# 5,6-DHET

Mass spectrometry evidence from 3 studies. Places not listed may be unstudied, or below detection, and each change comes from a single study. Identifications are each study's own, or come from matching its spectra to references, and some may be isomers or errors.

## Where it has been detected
- blood plasma (Homo sapiens)  1 study
- lung (Mus musculus)  1 study
- spleen (Mus musculus)  1 study